# Homo sapiens IGKV2-28, Immunoglobulin kappa variable 2-28 [A0A075B6P5]

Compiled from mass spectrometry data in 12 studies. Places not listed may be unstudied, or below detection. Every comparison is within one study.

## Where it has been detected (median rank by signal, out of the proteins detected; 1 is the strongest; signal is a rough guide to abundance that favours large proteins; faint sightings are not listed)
* ovary: rank 120 of 2300 (1 study)
* seminal vesicle: rank 230 of 1800 (1 study)
* tear fluid: rank 300 of 2700 (2 studies, 170 to 420)
* appendix: rank 290 of 2000 (1 study)
* placenta: rank 390 of 2500 (1 study)
* tonsil: rank 370 of 2200 (1 study)
* anus: rank 440 of 2600 (1 study)
* prostate: rank 470 of 2500 (1 study)
* thyroid: rank 480 of 2000 (2 studies, 350 to 620)
* fibroblastic foci: rank 740 of 2700 (1 study)
* adrenal gland: rank 860 of 3600 (1 study)
* bronchoalveolar lavage fluid: rank 650 of 2000 (1 study)
* epithelium overlying fibroblastic foci: rank 820 of 2500 (1 study)
* lymph node: rank 900 of 2000 (1 study)
* alveoli: rank 760 of 1400 (1 study)
* head and neck squamous cell carcinoma tumor: rank 2200 of 9200 (1 study)
* honeycomb cyst airway: rank 1400 of 3500 (1 study)
* small airway: rank 1600 of 2600 (1 study)
* melanoma: rank 3400 of 7300 (1 study)
* endometrium: rank 2600 of 4000 (1 study)

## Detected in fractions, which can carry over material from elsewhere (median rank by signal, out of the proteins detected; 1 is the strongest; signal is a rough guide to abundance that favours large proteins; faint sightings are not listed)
* saliva, extracellular vesicles: rank 72 of 660 (1 study)
* angular gyrus, sarkosyl-insoluble fraction: rank 2200 of 7500 (1 study)

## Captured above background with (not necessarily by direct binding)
* streptolysin O pull-down vs GFP alone, undiluted plasma, in Strep-Tactin pull-downs from pooled human blood plasma: 9.5× (n=3, technical repeats)
* C5a peptidase pull-down vs GFP alone, undiluted plasma, in Strep-Tactin pull-downs from pooled human blood plasma: 2.9× (n=3, technical repeats)
* streptolysin O pull-down vs GFP alone, plasma diluted to 50%, in Strep-Tactin pull-downs from pooled human blood plasma: 12× (n=3, technical repeats)
* C5a peptidase pull-down vs GFP alone, plasma diluted to 50%, in Strep-Tactin pull-downs from pooled human blood plasma: 3.3× (n=3, technical repeats)

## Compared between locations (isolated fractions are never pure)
* type II vs type I fibers, before training, in Homo sapiens skeletal muscle: 1.9× lower (n=12)